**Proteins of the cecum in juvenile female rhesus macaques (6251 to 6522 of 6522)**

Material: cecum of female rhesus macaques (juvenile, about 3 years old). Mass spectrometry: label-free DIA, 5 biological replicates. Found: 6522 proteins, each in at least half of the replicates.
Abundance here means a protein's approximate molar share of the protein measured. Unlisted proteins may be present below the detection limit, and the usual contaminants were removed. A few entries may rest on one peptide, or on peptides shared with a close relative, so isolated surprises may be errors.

6251. NCAPH, Condensin complex subunit 2 [A0A1D5RE86]: 1.6 ppm, seen in 3 of 5
6252. MED9, Mediator of RNA polymerase II transcription subunit 9 [F7HBC4]: 1.6 ppm, seen in 3 of 5
6253. THADA, tRNA (32-2'-O)-methyltransferase regulator THADA [F6XSA4]: 1.6 ppm
6254. ECD, Ecdysoneless cell cycle regulator [F6WGQ2]: 1.6 ppm, seen in 4 of 5
6255. HPS6, Hermansky-Pudlak syndrome 6 protein homolog [F7HF55]: 1.6 ppm, seen in 4 of 5
6256. A0A1D5R9P9: 1.6 ppm, seen in 3 of 5
6257. POLB, DNA polymerase [I0FSR3]: 1.6 ppm, seen in 3 of 5
6258. A0A1D5RBI6: 1.6 ppm, seen in 4 of 5
6259. CD79A, B-cell antigen receptor complex-associated protein alpha chain [G7NLK4]: 1.6 ppm, seen in 4 of 5
6260. CLCN3, Chloride channel protein [A0A1D5Q4G1]: 1.6 ppm, seen in 3 of 5
6261. F6YDB6: 1.6 ppm, seen in 3 of 5
6262. A5HBA4, Tryptase: 1.6 ppm, seen in 3 of 5
6263. ZSCAN18, Zinc finger and SCAN domain containing 18 [F7B3F1]: 1.6 ppm, seen in 4 of 5
6264. MCL1, Induced myeloid leukemia cell differentiation protein Mcl-1 isoform 1 [F7HUE9]: 1.5 ppm, seen in 4 of 5
6265. ZAP70, Tyrosine-protein kinase [F7FAI7]: 1.5 ppm, seen in 3 of 5
6266. RRP7A, Ribosomal RNA-processing protein 7 homolog A [F6SQI4]: 1.5 ppm, seen in 3 of 5
6267. ERO1B, Endoplasmic reticulum oxidoreductase 1 beta [A0A1D5QS20]: 1.5 ppm, seen in 3 of 5
6268. PDE1B, Phosphodiesterase [F7H8D5]: 1.5 ppm, seen in 4 of 5
6269. EGK_11884, Phosphatidylinositol 4,5-bisphosphate 3-kinase catalytic subunit alpha isoform [G7MJ92]: 1.5 ppm
6270. CLEC16A, C-type lectin domain containing 16A [A0A1D5RF57]: 1.5 ppm, seen in 3 of 5
6271. TRIM33, E3 ubiquitin-protein ligase TRIM33 [F7GNF8]: 1.5 ppm, seen in 3 of 5
6272. ERGIC2, Endoplasmic reticulum-Golgi intermediate compartment protein [F7AGJ9]: 1.5 ppm, seen in 3 of 5
6273. F7HHI6: 1.5 ppm, seen in 3 of 5
6274. KLHDC2, Kelch domain-containing protein 2 [F7AKA8]: 1.5 ppm
6275. EGK_20075, Factor VII-activating protease [G7N157]: 1.5 ppm, seen in 3 of 5
6276. TLK2, non-specific serine/threonine protein kinase [F6U958]: 1.5 ppm, seen in 4 of 5
6277. FHL5, Four and a half LIM domains protein 5 [F7F0V6]: 1.5 ppm, seen in 3 of 5
6278. IRF8, Interferon regulatory factor 8 [F7HIN3]: 1.5 ppm, seen in 3 of 5
6279. CNST, Consortin, connexin sorting protein [F6W7Z8]: 1.5 ppm, seen in 4 of 5
6280. MUL1, Mitochondrial ubiquitin ligase activator of NFKB 1 [F7EZL0]: 1.5 ppm, seen in 3 of 5
6281. EGK_05207, microtubule-severing ATPase [G7N9S8]: 1.5 ppm, seen in 4 of 5
6282. CARD6, Caspase recruitment domain family member 6 [F7HR61]: 1.5 ppm, seen in 4 of 5
6283. PYHIN1, Pyrin and HIN domain family member 1 [A0A1D5RGE9]: 1.5 ppm, seen in 3 of 5
6284. A6MW46, Polycystin family receptor for egg jelly: 1.5 ppm, seen in 4 of 5
6285. AFTPH, Aftiphilin [F7H927]: 1.5 ppm, seen in 3 of 5
6286. A0A1D5Q2A1: 1.5 ppm, seen in 3 of 5
6287. RIF1, Telomere-associated protein RIF1 [F6U9Z7]: 1.5 ppm
6288. PBK, PDZ binding kinase [F7FS18]: 1.5 ppm, seen in 3 of 5
6289. PSD4, PH and SEC7 domain-containing protein 4 [F7BLC4]: 1.5 ppm, seen in 4 of 5
6290. A0A1D5QLU1: 1.5 ppm, seen in 3 of 5
6291. F7CSD2: 1.5 ppm
6292. ARHGEF40, Rho guanine nucleotide exchange factor 40 [F7HDQ8]: 1.5 ppm, seen in 3 of 5
6293. PPP2R1B, Protein phosphatase 2 scaffold subunit Abeta [A0A1D5QP36]: 1.5 ppm, seen in 4 of 5
6294. SLC9A9, Sodium/hydrogen exchanger [F6Y3P6]: 1.5 ppm, seen in 3 of 5
6295. EGK_12791, Carboxylic ester hydrolase [G7NPB8]: 1.5 ppm, seen in 4 of 5
6296. A0A0H4LFP5, Immunglobulin light chain variable region: 1.5 ppm, seen in 3 of 5
6297. NCOA7, Nuclear receptor coactivator 7 [F6ZLP1]: 1.5 ppm, seen in 3 of 5
6298. A0A1D5QF62: 1.5 ppm, seen in 3 of 5
6299. PTPN7, protein-tyrosine-phosphatase [F6TEC2]: 1.5 ppm, seen in 3 of 5
6300. DPEP2, Dipeptidase [F7G4B5]: 1.5 ppm, seen in 3 of 5
6301. F7B0N7: 1.5 ppm, seen in 3 of 5
6302. MTHFR, Methylenetetrahydrofolate reductase [F7CI98]: 1.5 ppm
6303. F6Z6P9: 1.5 ppm, seen in 4 of 5
6304. F6VE23: 1.5 ppm
6305. SBF2, SET binding factor 2 [A0A1D5QQ58]: 1.4 ppm
6306. A0A1D5QMZ9: 1.4 ppm, seen in 3 of 5
6307. IL6ST, Interleukin-6 receptor subunit beta [F7FX97]: 1.4 ppm, seen in 4 of 5
6308. ADAP2, Arf-GAP with dual PH domain-containing protein 2 [F7EEE5]: 1.4 ppm, seen in 3 of 5
6309. MAPKAP1, Target of rapamycin complex 2 subunit MAPKAP1 [F6U0M3]: 1.4 ppm, seen in 4 of 5
6310. F6W8Q9: 1.4 ppm, seen in 3 of 5
6311. LPGAT1, Lysophosphatidylglycerol acyltransferase 1 [F7D1M7]: 1.4 ppm, seen in 4 of 5
6312. FYN, Tyrosine-protein kinase [H9FSC3]: 1.4 ppm
6313. LOC114670386, Proline dehydrogenase [A0A1D5QK76]: 1.4 ppm, seen in 3 of 5
6314. CCNT1, Cyclin T1 [F7AQL5]: 1.4 ppm, seen in 3 of 5
6315. A0A1D5RKA8: 1.4 ppm, seen in 4 of 5
6316. A0A1D5QGT8: 1.4 ppm, seen in 4 of 5
6317. SPEN, Msx2-interacting protein [A0A1D5R6E8]: 1.4 ppm, seen in 4 of 5
6318. FGGY, FGGY carbohydrate kinase domain containing [F6PQA2]: 1.4 ppm, seen in 3 of 5
6319. PIK3C2B, Phosphatidylinositol-4-phosphate 3-kinase catalytic subunit type 2 beta [F6VXM4]: 1.4 ppm, seen in 4 of 5
6320. EGK_19873, Uncharacterized protein [G7N2H7]: 1.4 ppm, seen in 4 of 5
6321. ATM, Serine-protein kinase ATM [F6XCB4]: 1.4 ppm, seen in 4 of 5
6322. UTP20, UTP20 small subunit processome component [F6S843]: 1.4 ppm
6323. TRIM24, RING-type E3 ubiquitin transferase [F6VVE4]: 1.4 ppm, seen in 4 of 5
6324. ANKZF1, tRNA endonuclease ANKZF1 [F7GE43]: 1.4 ppm, seen in 4 of 5
6325. STK25, non-specific serine/threonine protein kinase [A0A1D5Q1Q1]: 1.4 ppm, seen in 4 of 5
6326. EGK_01019, G-protein coupled receptors family 1 profile domain-containing protein [F7EUN9]: 1.4 ppm, seen in 4 of 5
6327. EGK_13094, L-type amino acid transporter 1 [G7NPH2]: 1.4 ppm, seen in 3 of 5
6328. A4LAA9, 2-5A-dependent ribonuclease: 1.4 ppm
6329. EGK_20188, Dihydropyrimidinase-related protein 4 [G7N1F0]: 1.4 ppm, seen in 3 of 5
6330. EGK_07904, Osteomodulin [F6TDZ4]: 1.4 ppm, seen in 3 of 5
6331. EGK_17836, CREB-regulated transcription coactivator 3 [G7MVY6]: 1.4 ppm, seen in 3 of 5
6332. SMC1B, Structural maintenance of chromosomes 1B [A0A1D5QPB1]: 1.4 ppm, seen in 3 of 5
6333. MALT1, Paracaspase [F7D797]: 1.4 ppm, seen in 3 of 5
6334. SDAD1, Protein SDA1 [A0A1D5QV33]: 1.3 ppm, seen in 3 of 5
6335. A0A1D5QYQ5: 1.3 ppm, seen in 3 of 5
6336. EGK_18504, Serpin domain-containing protein [G7MW28]: 1.3 ppm, seen in 4 of 5
6337. RASSF7, Ras association domain-containing protein 7 [F7F519]: 1.3 ppm, seen in 3 of 5
6338. A0A1D5QQJ5: 1.3 ppm, seen in 3 of 5
6339. LONP2, Lon protease homolog 2, peroxisomal [F6TCX7]: 1.3 ppm, seen in 4 of 5
6340. LARP4, La ribonucleoprotein 4 [F7GYQ0]: 1.3 ppm, seen in 3 of 5
6341. TGFBRAP1, Transforming growth factor beta receptor associated protein 1 [F7AVU5]: 1.3 ppm, seen in 4 of 5
6342. POLR3B, DNA-directed RNA polymerase subunit beta [F6WH42]: 1.3 ppm, seen in 4 of 5
6343. HSPBAP1, HSPB1-associated protein 1 [F6ZF41]: 1.3 ppm, seen in 4 of 5
6344. IRAG2, Inositol 1,4,5-triphosphate receptor associated 2 [A0A1D5QXL7]: 1.3 ppm, seen in 3 of 5
6345. MTRF1, Mitochondrial translation release factor 1 [F7DST9]: 1.3 ppm, seen in 3 of 5
6346. UBP1, Upstream-binding protein 1 [F7CJ26]: 1.3 ppm, seen in 3 of 5
6347. F6TN21: 1.3 ppm, seen in 3 of 5
6348. LRRC32, Transforming growth factor beta activator LRRC32 [F6YRW1]: 1.3 ppm, seen in 4 of 5
6349. CWF19L2, CWF19-like protein 2 [F6RX90]: 1.3 ppm, seen in 3 of 5
6350. C19orf29, Splicing factor Cactin [H9ZBV6]: 1.3 ppm, seen in 3 of 5
6351. F6SN44: 1.3 ppm, seen in 4 of 5
6352. EGK_18578, tRNA (adenine(58)-N(1))-methyltransferase catalytic subunit TRMT61A [F6R4J7]: 1.3 ppm
6353. KBTBD7, Kelch repeat and BTB domain containing 7 [F6S776]: 1.3 ppm, seen in 3 of 5
6354. EGK_15285, Protein LTV1 homolog [G7MQ74]: 1.3 ppm, seen in 4 of 5
6355. CRYBG1, Crystallin beta-gamma domain containing 1 [F7HIP5]: 1.3 ppm, seen in 3 of 5
6356. F7GVL9: 1.3 ppm, seen in 3 of 5
6357. MRFAP1, MORF4 family-associated protein 1 [F7F0A9]: 1.3 ppm, seen in 4 of 5
6358. UNC93B1, Protein unc-93 homolog B1 [F7EJ77]: 1.3 ppm, seen in 3 of 5
6359. ZFAND1, Zinc finger AN1-type containing 1 [F7H7A9]: 1.3 ppm, seen in 3 of 5
6360. F6VN38: 1.3 ppm, seen in 3 of 5
6361. TRIM36, Tripartite motif-containing protein 5 [A0A1D5QZ67]: 1.3 ppm, seen in 3 of 5
6362. F6YIT3: 1.3 ppm, seen in 4 of 5
6363. A0A1D5QER6: 1.3 ppm, seen in 3 of 5
6364. CRPPA, D-ribitol-5-phosphate cytidylyltransferase [A0A1D5RHT4]: 1.3 ppm, seen in 4 of 5
6365. EGK_05773, Vitamin K-dependent protein C [G7NB47]: 1.3 ppm, seen in 4 of 5
6366. EGK_03416, Guanylate cyclase [G7N6E3]: 1.3 ppm, seen in 4 of 5
6367. AHR, Aryl hydrocarbon receptor [F6VNI3]: 1.3 ppm, seen in 3 of 5
6368. USP28, Ubiquitin carboxyl-terminal hydrolase 28 [A0A1D5QEB1]: 1.3 ppm, seen in 4 of 5
6369. A0A1D5QN59: 1.3 ppm, seen in 4 of 5
6370. MED4, Mediator of RNA polymerase II transcription subunit 4 [A0A1D5QCL7]: 1.3 ppm, seen in 4 of 5
6371. CFP, Properdin [F7CGG5]: 1.3 ppm
6372. FAM83E, Family with sequence similarity 83 member E [F7H352]: 1.2 ppm, seen in 3 of 5
6373. TRMT5, tRNA (guanine(37)-N1)-methyltransferase [A0A1I7Q472]: 1.2 ppm, seen in 4 of 5
6374. DUSP22, JNK pathway associated phosphatase [F7A8S7]: 1.2 ppm, seen in 3 of 5
6375. RASA2, Ras GTPase-activating protein 2 [F6X9K0]: 1.2 ppm, seen in 4 of 5
6376. LRIG1, Leucine rich repeats and immunoglobulin like domains 1 [F7G940]: 1.2 ppm, seen in 3 of 5
6377. ACOX2, Acyl-coenzyme A oxidase [F7HJA0]: 1.2 ppm, seen in 3 of 5
6378. A0A1D5RGN6: 1.2 ppm, seen in 3 of 5
6379. MAU2, MAU2 chromatid cohesion factor homolog [A0A1D5RCJ9]: 1.2 ppm, seen in 3 of 5
6380. B4GALT7, Beta-1,4-galactosyltransferase [A0A1D5QQ52]: 1.2 ppm, seen in 4 of 5
6381. A0A1D5QRB7: 1.2 ppm, seen in 4 of 5
6382. BOD1L1, Biorientation of chromosomes in cell division 1 like 1 [A0A1D5QXB9]: 1.2 ppm, seen in 3 of 5
6383. CTU1, Cytoplasmic tRNA 2-thiolation protein 1 [H9FFE7]: 1.2 ppm, seen in 3 of 5
6384. A0A1D5Q9G1: 1.2 ppm, seen in 3 of 5
6385. F7GRM5: 1.2 ppm, seen in 3 of 5
6386. DYM, Dymeclin [G7NKP5]: 1.2 ppm, seen in 3 of 5
6387. ALAS1, 5-aminolevulinate synthase [F7H7H8]: 1.2 ppm, seen in 4 of 5
6388. RELL1, RELT-like protein 1 [H9FZI7]: 1.2 ppm, seen in 4 of 5
6389. EXD2, Exonuclease 3'-5' domain-containing protein 2 [F7B2V9]: 1.2 ppm, seen in 3 of 5
6390. MTSS2, MTSS I-BAR domain containing 2 [A0A1D5QYL3]: 1.2 ppm, seen in 3 of 5
6391. CD276, CD276 antigen [F7G5V3]: 1.2 ppm, seen in 3 of 5
6392. MFAP1, Microfibril associated protein 1 [A0A1D5Q3Y8]: 1.2 ppm, seen in 3 of 5
6393. RABEP2, Rab GTPase-binding effector protein 2 [F7DWT5]: 1.2 ppm, seen in 3 of 5
6394. ANKRD27, Ankyrin repeat domain-containing protein 27 [F7H544]: 1.2 ppm, seen in 4 of 5
6395. EGK_12806, Metallothionein [G7NPD0]: 1.2 ppm, seen in 3 of 5
6396. CEP44, Centrosomal protein of 44 kDa [A0A1D5QIR9]: 1.2 ppm, seen in 3 of 5
6397. F7AGY0: 1.2 ppm, seen in 4 of 5
6398. RASSF5, Ras association domain-containing protein 5 [F7HC94]: 1.2 ppm, seen in 4 of 5
6399. TCAF2, TRPM8 channel associated factor 2 [F6S7K5]: 1.1 ppm, seen in 3 of 5
6400. SENP7, SUMO specific peptidase 7 [A0A1D5Q3D0]: 1.1 ppm, seen in 3 of 5
6401. MACROD2, Mono-ADP ribosylhydrolase 2 [A0A1D5RI20]: 1.1 ppm, seen in 3 of 5
6402. HYCC1, Hyccin PI4KA lipid kinase complex subunit 1 [A0A1D5Q1Z3]: 1.1 ppm, seen in 3 of 5
6403. POLE4, DNA polymerase epsilon subunit 4 [F7GQV8]: 1.1 ppm, seen in 3 of 5
6404. EGK_07133, lysophospholipase [G7NET2]: 1.1 ppm, seen in 3 of 5
6405. A0A1D5RD58: 1.1 ppm
6406. DBH, Dopamine beta-hydroxylase [F7HGF9]: 1.1 ppm, seen in 3 of 5
6407. A0A1D5RIR1: 1.1 ppm, seen in 4 of 5
6408. ANKRD13B, Ankyrin repeat domain 13B [F7BQ73]: 1.1 ppm, seen in 3 of 5
6409. F6T840: 1.1 ppm, seen in 4 of 5
6410. F6WTR8: 1.1 ppm, seen in 3 of 5
6411. ARID5B, AT-rich interactive domain-containing protein 5B [A0A1D5QLF8]: 1.1 ppm, seen in 3 of 5
6412. FLI1, Fli-1 proto-onco, ETS transcription factor [F7EPH2]: 1.1 ppm, seen in 3 of 5
6413. A0A1D5QY58: 1.1 ppm, seen in 4 of 5
6414. PHRF1, PHD and RING finger domain-containing protein 1 [A0A1D5QF78]: 1.1 ppm, seen in 3 of 5
6415. A0A1D5QG30: 1.1 ppm, seen in 3 of 5
6416. EGK_18238, trans-L-3-hydroxyproline dehydratase [G7MY16]: 1.1 ppm, seen in 3 of 5
6417. MAP4K4, non-specific serine/threonine protein kinase [A0A1D5QA95]: 1.1 ppm, seen in 3 of 5
6418. F6S8F3: 1.1 ppm, seen in 4 of 5
6419. CPE, Carboxypeptidase E [F7FE30]: 1.1 ppm, seen in 3 of 5
6420. CEP192, Centrosomal protein of 192 kDa [H9ZAN6]: 1.1 ppm, seen in 3 of 5
6421. INPP5F, Inositol polyphosphate-5-phosphatase F [F7FMT2]: 1.1 ppm, seen in 4 of 5
6422. JMY, Junction mediating and regulatory protein, p53 cofactor [A0A1D5R8P2]: 1.1 ppm, seen in 3 of 5
6423. UXT, Protein UXT [F7A1Y5]: 1.1 ppm, seen in 3 of 5
6424. SMG6, Telomerase-binding protein EST1A [F7FDL6]: 1.1 ppm, seen in 4 of 5
6425. MYL6B, Myosin light chain 6B [A0A1D5QK52]: 1.1 ppm, seen in 3 of 5
6426. SELENOT, Selenoprotein T [F6U3K0]: 1 ppm, seen in 3 of 5
6427. KIF18A, Kinesin-like protein [F7GN26]: 1 ppm, seen in 4 of 5
6428. PDSS1, All trans-polyprenyl-diphosphate synthase PDSS1 [F7H1E7]: 1 ppm, seen in 3 of 5
6429. A0A1D5Q581: 1 ppm, seen in 4 of 5
6430. RMDN2, Regulator of microtubule dynamics protein 2 [F6SF31]: 1 ppm, seen in 3 of 5
6431. GTF2A2, Transcription initiation factor IIA subunit 2 [A0A1D5QF26]: 1 ppm, seen in 3 of 5
6432. TPST2, Protein-tyrosine sulfotransferase [A0A1D5RIJ2]: 1 ppm, seen in 3 of 5
6433. DDR2, Discoidin domain-containing receptor 2 [A0A1D5Q156]: 1 ppm, seen in 3 of 5
6434. F6RM40: 1 ppm, seen in 3 of 5
6435. SRGAP2, SLIT-ROBO Rho GTPase-activating protein 2 [A0A1D5QHY4]: 1 ppm, seen in 3 of 5
6436. NRBP2, Nuclear receptor-binding protein 2 [F7ABH2]: 1 ppm, seen in 4 of 5
6437. CILP, Cartilage intermediate layer protein 1 [F6YJ87]: 1 ppm, seen in 3 of 5
6438. GTPBP3, 5-taurinomethyluridine-[tRNA] synthase subunit GTPB3, mitochondrial [A0A1D5QT20]: 1 ppm, seen in 3 of 5
6439. CPTP, Ceramide-1-phosphate transfer protein [F6RDA0]: 0.99 ppm, seen in 3 of 5
6440. GSE1, Gse1 coiled-coil protein [F7C085]: 0.99 ppm, seen in 3 of 5
6441. PSTPIP1, Proline-serine-threonine phosphatase interacting protein 1 [A0A1D5Q0N4]: 0.98 ppm, seen in 3 of 5
6442. A0A1D5QZJ3: 0.98 ppm
6443. AP5Z1, Adaptor related protein complex 5 subunit zeta 1 [F6WXU7]: 0.97 ppm, seen in 4 of 5
6444. EGK_00988, Tissue factor [G7MI38]: 0.97 ppm, seen in 3 of 5
6445. BICDL2, BICD family-like cargo adapter 2 [F7DB58]: 0.97 ppm, seen in 3 of 5
6446. AIF1L, Allograft inflammatory factor 1 like [A0A1D5QC97]: 0.97 ppm, seen in 3 of 5
6447. RBM28, RNA-binding protein 28 [F7FGX7]: 0.95 ppm, seen in 4 of 5
6448. SGSM1, Small G protein signaling modulator 1 [A0A1D5Q1A2]: 0.95 ppm, seen in 3 of 5
6449. STX11, Syntaxin-11 [F6R0Q4]: 0.95 ppm, seen in 3 of 5
6450. A0A1D5QD90: 0.95 ppm, seen in 3 of 5
6451. EGK_18301, Protein PALS1 [G7MYB8]: 0.94 ppm
6452. F7HJH1, Ras-interacting protein 1: 0.94 ppm, seen in 3 of 5
6453. PFKFB3, 6-phosphofructo-2-kinase/fructose-2,6-biphosphatase 3 [A0A1D5QM88]: 0.94 ppm, seen in 3 of 5
6454. F6TSW2, ATPase family gene 2 protein homolog B: 0.92 ppm, seen in 3 of 5
6455. EGK_18703, 3'-5' exoribonuclease 1 [G7N0J2]: 0.91 ppm, seen in 3 of 5
6456. TENT5C, Terminal nucleotidyltransferase 5C [A0A1D5QZF2]: 0.91 ppm, seen in 4 of 5
6457. UBE3D, E3 ubiquitin-protein ligase E3D [F7G714]: 0.91 ppm, seen in 4 of 5
6458. PPP2R3A, Protein phosphatase 2 regulatory subunit B''alpha [F6R6T0]: 0.91 ppm, seen in 3 of 5
6459. F6VHB1: 0.91 ppm, seen in 3 of 5
6460. CAMK2A, calcium/calmodulin-dependent protein kinase [F6TUX4]: 0.9 ppm, seen in 3 of 5
6461. ICOSLG, ICOS ligand [A0A1D5Q2R9]: 0.89 ppm, seen in 4 of 5
6462. VGLL4, Vestigial like family member 4 [A0A1D5QMR0]: 0.89 ppm, seen in 3 of 5
6463. EGK_04409, Origin recognition complex subunit 4 [G7N816]: 0.87 ppm
6464. KIDINS220, Kinase D interacting substrate 220 [A0A1D5Q3U2]: 0.86 ppm, seen in 3 of 5
6465. EGK_07620, BAG family molecular chaperone regulator 1 [G7NFN4]: 0.86 ppm, seen in 3 of 5
6466. A0A1D5R625: 0.86 ppm, seen in 4 of 5
6467. A0A1D5QG03: 0.86 ppm, seen in 3 of 5
6468. TBC1D20, TBC1 domain family member 20 [A0A1D5QVA1]: 0.86 ppm, seen in 4 of 5
6469. CD180, CD180 antigen [F7GX75]: 0.84 ppm, seen in 3 of 5
6470. CACNB2, Voltage-dependent L-type calcium channel subunit beta-2 [A0A1D5R992]: 0.83 ppm, seen in 3 of 5
6471. TAS1R2, Taste receptor type 1 member 2 [A3QP01]: 0.82 ppm, seen in 3 of 5
6472. NIPA2, Magnesium transporter NIPA2 isoform a [F7DAX6]: 0.82 ppm, seen in 3 of 5
6473. A0A1D5R9V1: 0.8 ppm, seen in 3 of 5
6474. HEXD, Hexosaminidase D [F6QNP6]: 0.8 ppm, seen in 3 of 5
6475. AVIL, Advillin [F7GJN7]: 0.8 ppm, seen in 4 of 5
6476. RDH10, Retinol dehydrogenase 10 [H9FK23]: 0.8 ppm, seen in 3 of 5
6477. A0A1D5QAN0: 0.79 ppm, seen in 3 of 5
6478. A0A1D5QU02: 0.78 ppm, seen in 3 of 5
6479. SMUG1, Single-strand selective monofunctional uracil DNA glycosylase [F6PUL5]: 0.76 ppm, seen in 3 of 5
6480. ATP11C, Phospholipid-transporting ATPase [F7EFZ5]: 0.76 ppm, seen in 3 of 5
6481. H9FXU6: 0.75 ppm, seen in 3 of 5
6482. NKIRAS1, NFKB inhibitor interacting Ras like 1 [F7HBX4]: 0.75 ppm, seen in 3 of 5
6483. PDE4D, Phosphodiesterase [F7GZT2]: 0.74 ppm, seen in 3 of 5
6484. B3GNT2, Hexosyltransferase [F7AT08]: 0.74 ppm, seen in 3 of 5
6485. ZC2HC1A, Zinc finger C2HC domain-containing protein 1A [A0A1D5QH41]: 0.73 ppm, seen in 3 of 5
6486. A0A1D5QDB5: 0.73 ppm, seen in 3 of 5
6487. PGS1, CDP-diacylglycerol--glycerol-3-phosphate 3-phosphatidyltransferase [F7HSB2]: 0.73 ppm, seen in 3 of 5
6488. CBX8, Chromobox 8 [H9ZBK9]: 0.72 ppm, seen in 3 of 5
6489. A0A1D5QZX3: 0.71 ppm, seen in 3 of 5
6490. EGK_01109, Membrane-associated guanylate kinase, WW and PDZ domain-containing protein 3 [G7MII8]: 0.7 ppm, seen in 3 of 5
6491. WDR76, WD repeat-containing protein 76 [F7G8Z8]: 0.7 ppm, seen in 3 of 5
6492. LOC712294, E3 ubiquitin-protein ligase HERC2 [F6V4X1]: 0.7 ppm, seen in 3 of 5
6493. PDRG1, p53 and DNA damage-regulated protein 1 [F6SXT9]: 0.7 ppm, seen in 3 of 5
6494. GMIP, GEM interacting protein [F6VM79]: 0.69 ppm, seen in 3 of 5
6495. A0A1D5R056: 0.68 ppm, seen in 3 of 5
6496. SYNE2, Nesprin-2 [F6SQE4]: 0.68 ppm, seen in 3 of 5
6497. WDR54, WD repeat domain 54 [A0A1D5RKB7]: 0.67 ppm, seen in 3 of 5
6498. A0A1D5Q3Z4: 0.66 ppm, seen in 3 of 5
6499. KIAA0754, Uncharacterized protein KIAA0754 [H9F1S2]: 0.65 ppm, seen in 4 of 5
6500. USP34, Ubiquitin carboxyl-terminal hydrolase 34 [A0A1D5Q7R8]: 0.64 ppm, seen in 3 of 5
6501. OSGEPL1, N(6)-L-threonylcarbamoyladenine synthase [G7N8H8]: 0.64 ppm, seen in 3 of 5
6502. SLC5A1, Sodium/glucose cotransporter 1 [F7GMX1]: 0.61 ppm, seen in 3 of 5
6503. CDC42SE1, CDC42 small effector protein 1 [F6T0R1]: 0.61 ppm, seen in 3 of 5
6504. A0A1D5Q7Z2: 0.57 ppm, seen in 3 of 5
6505. DIPK2A, Divergent protein kinase domain 2A [F7HNR0]: 0.55 ppm, seen in 3 of 5
6506. A0A1D5QMC8: 0.55 ppm, seen in 3 of 5
6507. LRRC14, Leucine-rich repeat-containing protein 14 [F6TDK7]: 0.54 ppm, seen in 3 of 5
6508. A0A1D5QZ44: 0.53 ppm, seen in 3 of 5
6509. CERS4, Ceramide synthase 4 [F6V9L6]: 0.53 ppm, seen in 3 of 5
6510. NEK3, Serine/threonine-protein kinase Nek3 [F6WD53]: 0.52 ppm, seen in 3 of 5
6511. A0A1D5QW30: 0.5 ppm, seen in 3 of 5
6512. PSMG4, Proteasome assembly chaperone 4 [F7GQN6]: 0.46 ppm, seen in 3 of 5
6513. A0A1D5QT59: 0.44 ppm, seen in 3 of 5
6514. F7C5L8: 0.43 ppm, seen in 3 of 5
6515. CCDC12, Coiled-coil domain containing 12 [F7G1A8]: 0.42 ppm, seen in 3 of 5
6516. F7G890: 0.39 ppm, seen in 3 of 5
6517. ARFGEF3, ARFGEF family member 3 [F7GNM7]: 0.38 ppm, seen in 3 of 5
6518. TRAF3IP2, E3 ubiquitin ligase TRAF3IP2 [A0A1D5QEG8]: 0.32 ppm, seen in 3 of 5
6519. ZC3H12D, Zinc finger CCCH-type containing 12D [F6VDI2]: 0.32 ppm, seen in 4 of 5
6520. PRORP, Mitochondrial ribonuclease P catalytic subunit [F7GTA8]: 0.3 ppm, seen in 4 of 5
6521. CCDC134, Coiled-coil domain containing 134 [F7C028]: 0.29 ppm, seen in 3 of 5
6522. KNOP1, Lysine rich nucleolar protein 1 [F7HN15]: 0.22 ppm, seen in 3 of 5